Title: Splicing factor, suppressor of white-apricot homolog (Sfswap), Mus musculus

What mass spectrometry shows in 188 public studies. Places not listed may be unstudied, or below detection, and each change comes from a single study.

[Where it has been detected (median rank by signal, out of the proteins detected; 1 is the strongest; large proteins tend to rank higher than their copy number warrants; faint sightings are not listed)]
* Th17 cells | #1000 of 6000 (1 study)
* nucleus pulposus | #930 of 4300 (1 study)
* E0771 cells | #1400 of 6000 (1 study)
* lymph node T cells | #1600 of 7000 (1 study)
* embryo | #1600 of 5400 (2 studies, 150 to 3000)
* bone marrow inflammatory monocytes | #1800 of 6700 (1 study)
* MH22a cells | #2000 of 6300 (1 study)
* ML-1 cells | #2100 of 7000 (1 study)
* embryo head | #2200 of 7400 (1 study)
* B16-F10 cells | #2200 of 7400 (1 study)
* posterior presomitic mesoderm | #2300 of 7400 (1 study)
* MutuDC cells | #2400 of 6400 (1 study)
* anterior presomitic mesoderm | #2600 of 7500 (1 study)
* colon epithelium (Mus musculus with Citrobacter rodentium) | #2400 of 6300 (1 study)
* B16 cells | #2300 of 5600 (1 study)
* spleen B cells | #2400 of 5900 (2 studies, 2200 to 2600)
* somites | #2700 of 7500 (1 study)
* B cells | #2600 of 6800 (2 studies, 2000 to 3200)
* pluripotent stem cells | #2700 of 7000 (1 study)
* Neuro-2a cells | #2800 of 7200 (2 studies, 2700 to 3000)
* round spermatids | #2600 of 6100 (2 studies, 2200 to 3000)
* head | #2500 of 5800 (1 study)
* Ba/F3 cells | #2600 of 5300 (2 studies, 2500 to 2600)
* spermatocytes | #3000 of 7000 (1 study)
* skin fibroblasts | #2600 of 5400 (1 study)
* spermatogonia | #3100 of 7300 (1 study)
* primary neurons | #3500 of 9200 (1 study)
* activated B cells | #3200 of 7800 (2 studies, 3100 to 3300)
* microglia | #3100 of 7000 (5 studies, 2300 to 5100)
* cortical neurons (Mus musculus with West Nile virus) | #2600 of 4800 (1 study)
* bone marrow-derived macrophages | #3300 of 7800 (3 studies, 3200 to 4000)
* natural killer cells | #2600 of 4600 (1 study)
* colon epithelial cells | #3100 of 6800 (3 studies, 2700 to 3400)
* lung fibroblasts | #3200 of 7100 (1 study)
* activated splenocytes | #2700 of 5000 (1 study)
* CGR8 cells | #3000 of 6000 (1 study)
* retina | #3000 of 6100 (2 studies, 2200 to 3800)
* mIMCD-3 cells | #2700 of 5100 (2 studies, 2500 to 2900)
* T cells | #3200 of 6800 (2 studies, 3100 to 3300)
* hepatoma cells | #3600 of 8600 (1 study)
* Th2 cells | #3300 of 7200 (2 studies, 2600 to 4000)
* CD4+ T cells | #3300 of 7100 (6 studies, 2800 to 3800)
* cortical neurons | #2900 of 5500 (3 studies, 2500 to 3700)
* femur | #3100 of 6200 (1 study)
* embryonic stem cells | #3000 of 5300 (17 studies, middle half 2700 to 3200)
* embryonic fibroblasts | #3400 of 6800 (13 studies, middle half 3200 to 4400)
* kidney medullary cells | #2700 of 4200 (1 study)
* liver sinusoidal endothelial cells | #3400 of 6500 (1 study)
* lung adenocarcinoma cells | #3100 of 5500 (1 study)
* pelvis | #3300 of 6100 (1 study)
* CD8+ T cells | #3500 of 6700 (11 studies, middle half 2700 to 4200)
* activated CD4+ T cells | #2900 of 4600 (2 studies, 2800 to 3000)
* intestinal crypts | #2800 of 4100 (1 study)
* AML cells | #3200 of 5600 (1 study)
* naive CD8+ T cells | #3000 of 4700 (2 studies, 2500 to 3400)
* cancer-associated fibroblasts | #3200 of 5500 (1 study)
* pancreatic epithelial cells | #3200 of 5400 (1 study)
* blood progenitor cells | #4000 of 8300 (1 study)
* thymus | #3900 of 7900 (2 studies, 3800 to 3900)
* bone marrow pro/pre-B cells | #2900 of 4200 (1 study)
* naive CD4+ T cells | #3000 of 4500 (1 study)
* forearm bone | #3500 of 6400 (1 study)
* J774A.1 cells | #3500 of 5900 (1 study)
* ovary | #3700 of 6900 (2 studies, 3700 to 3800)
* gastruloids | #3200 of 5000 (1 study)
* forebrain excitatory neurons | #3100 of 4700 (1 study)
* immortalized bone marrow-derived macrophages | #3600 of 6300 (1 study)
* RAW264.7 cells | #3600 of 6200 (1 study)
* glomerulus | #4000 of 7400 (2 studies, 3700 to 4300)
* podocytes | #4000 of 7400 (1 study)
* BMA3.1A7 cells | #3500 of 5500 (1 study)
* LLC cells | #3500 of 5500 (1 study)
* iKras PDAC cells | #3400 of 5100 (1 study)
* neocortex | #3400 of 5100 (1 study)
* cytotoxic T cells | #3900 of 6700 (4 studies, 3400 to 4000)
* marginal zone B cells | #3300 of 4900 (1 study)
* splenic marginal zone B cells | #3300 of 4900 (1 study)
* spleen | #4400 of 8300 (5 studies, 3300 to 5400)
* mini-oocytes | #3800 of 6000 (1 study)
* NIH-3T3 cells | #4000 of 6800 (3 studies, 2600 to 4300)
* kidney | #4500 of 8200 (3 studies, 3100 to 5600)
* forebrain | #4300 of 7600 (1 study)
* hippocampus | #4600 of 8400 (1 study)
* intestine | #4500 of 7800 (2 studies, 3400 to 5500)
* glomeruli | #5000 of 9700 (1 study)
* spinal cord macrophages | #4700 of 8400 (1 study)
* BV-2 cells | #4100 of 6200 (3 studies, 3700 to 5300)
* skeletal muscle | #4200 of 6100 (2 studies, 2500 to 5900)
* IMG microglial cells | #4700 of 7700 (2 studies, 4600 to 4800)
* hepatocytes | #4300 of 6600 (3 studies, 2600 to 5000)
* splenic red pulp macrophages | #4400 of 6400 (1 study)
* tenocytes | #4300 of 6200 (1 study)
* hematopoietic progenitor cells | #4500 of 6600 (1 study)
* striatum | #5100 of 8300 (2 studies, 5000 to 5100)
* liver | #4800 of 7300 (9 studies, middle half 3800 to 4800)
* testis | #5200 of 8600 (3 studies, 4800 to 5300)
* muscle stem cells | #4600 of 6900 (1 study)
* spinal cord stem cell cultures | #4900 of 7700 (1 study)
* C2C12 cells | #4800 of 7200 (1 study)
* pancreatic cancer cells | #4800 of 7100 (1 study)
* lung | #5300 of 8400 (5 studies, 3200 to 5900)
* brain | #5100 of 7600 (5 studies, 3400 to 5700)
* Hepa 1-6 cells | #5400 of 7800 (1 study)
* visceral adipose tissue | #5900 of 8700 (1 study)
* MIN6 cells | #5800 of 8300 (1 study)

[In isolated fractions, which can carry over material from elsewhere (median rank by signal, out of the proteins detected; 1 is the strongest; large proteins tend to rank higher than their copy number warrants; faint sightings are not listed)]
* pluripotent stem cells, chromatin | #720 of 5600 (1 study)
* forebrain excitatory neurons, nucleus | #520 of 2100 (1 study)
* embryonic stem cells, nuclear extract | #940 of 3800 (1 study)
* embryonic stem cells, chromatin | #1200 of 4200 (3 studies, 370 to 1300)
* embryonic stem cells, nucleus | #1300 of 4900 (2 studies, 700 to 2000)

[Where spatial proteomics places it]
* nucleus, including nuclear pore complex | cortical neurons
* nuclear pore complex/nuclear | primary neurons

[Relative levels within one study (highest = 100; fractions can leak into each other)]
* microglia 100, BV-2 cells 19, cultured microglia 12
* fractions of neural stem cells: nucleus 100, whole 36, cytosol 15

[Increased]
* activated vs naive [primary B cells from mouse lymph nodes]: 1.9-fold (n=3)
* wild-type C. rodentium-attached cells (6 dpi) vs uninfected [EpCAM+ colonic epithelial cells sorted from distal colon of C57BL/6 mice]: 1.5-fold (n=3)
* CRM12 C. rodentium-attached cells (6 dpi) vs uninfected [EpCAM+ colonic epithelial cells sorted from distal colon of C57BL/6 mice]: 1.5-fold (n=3)
* wild-type Citrobacter rodentium infection vs uninfected [intestinal epithelial cells isolated from the colon of mice]: 1.5-fold (n=2)
* osmotic stress (sucrose 450 mosm/L, 24 h) vs control medium, both mock transfected [mouse embryonic fibroblast (MEF) cells]: 2.2-fold (n=5)

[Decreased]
* Compound 27 Elovl1 inhibitor (7 days) vs vehicle [membrane fraction of bone marrow cells from INR leukemic mice co-cultured with bone marrow endothelial cells]: 2-fold (n=3)
* day 3 vs day 0 of reprogramming, CYLD-deficient [mouse embryonic fibroblasts and early iPSC colonies during reprogramming with Yamanaka factors]: 1.5-fold (n=3)
* hepatocyte Tsc1 knockout with RagA GTP vs wild type [livers of adult female mice after 24 h fasting]: 1.3-fold (n=4)
* 24 h 2D culture of primary hepatocytes vs whole liver [primary hepatocytes isolated from liver of adult male C57BL/6NTac mice and 2D-cultured vs liver of adult male C57BL/6NTac mice]: 1.7-fold (n=8)
* dietary restriction vs ad libitum feeding [small intestinal crypts of young mice]: 1.6-fold (n=4)

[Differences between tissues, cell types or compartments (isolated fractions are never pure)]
* kidney vs brain [Mus musculus]: 1.6-fold higher (n=2)
* kidney vs liver, ZT4 [Mus musculus nuclear extract]: 2.5-fold lower (n=3)
* liver vs brain [Mus musculus]: 1.3-fold higher (n=2)
* lung vs liver, ZT7 [Mus musculus nuclear extract]: 3.3-fold lower (n=3)
* nucleus vs whole cell input [mouse neural stem cells]: 2.8-fold higher (n=4)
* nucleus vs cytosol [mouse neural stem cells]: 6.6-fold higher (n=4)

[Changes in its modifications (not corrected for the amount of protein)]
* S601 phosphorylation (Q3USH5): quizartinib (24 h) vs untreated [mouse Ba/F3 cells expressing FLT3-ITD with the insertion in the juxtamembrane domain]: 1.5-fold higher (n=4)
* S601 phosphorylation (Q3USH5): 450 mOsm/l medium vs 350 mOsm/l control, both at 37 °C [quiescent primary lung fibroblasts from mice, grown to confluence in culture]: 1.3-fold lower (n=2)
* S863 phosphorylation (Q3USH5): JAK2 V617F vs wild-type JAK2, both untreated [mouse Ba/F3 pro-B cells expressing JAK2]: 2.8-fold lower (n=4)
* S863 phosphorylation (Q3USH5): EPO vs untreated, wild-type JAK2 [mouse Ba/F3 pro-B cells expressing JAK2]: 3.3-fold lower (n=4)
* S865 phosphorylation (Q3USH5): JAK2 V617F vs wild-type JAK2, both untreated [mouse Ba/F3 pro-B cells expressing JAK2]: 3.8-fold lower (n=4)
* S865 phosphorylation (Q3USH5): EPO vs untreated, wild-type JAK2 [mouse Ba/F3 pro-B cells expressing JAK2]: 4.6-fold lower (n=4)
* S867 phosphorylation (Q3USH5): JAK2 V617F vs wild-type JAK2, both untreated [mouse Ba/F3 pro-B cells expressing JAK2]: 2.3-fold lower (n=4)
* S883 phosphorylation (Q3USH5): JAK2 V617F vs wild-type JAK2, both untreated [mouse Ba/F3 pro-B cells expressing JAK2]: quantified only in V617F untreated (n=4)
* S885 phosphorylation (Q3USH5): HBSS starvation (1 h) vs fed DMEM, in ULK1-re-expressing cells [ULK1/ULK2 double knockout mouse embryonic fibroblasts]: 4.9-fold lower (n=5)
* S887 phosphorylation (Q3USH5): JAK2 V617F vs wild-type JAK2, both untreated [mouse Ba/F3 pro-B cells expressing JAK2]: quantified only in V617F untreated (n=4)
* S887 phosphorylation (Q3USH5): ruxolitinib and EPO vs EPO alone, wild-type JAK2 [mouse Ba/F3 pro-B cells expressing JAK2]: 2.5-fold lower (n=4)
* S887 phosphorylation (Q3USH5): HBSS starvation (1 h) vs fed DMEM, in ULK1-re-expressing cells [ULK1/ULK2 double knockout mouse embryonic fibroblasts]: 5.7-fold lower (n=5)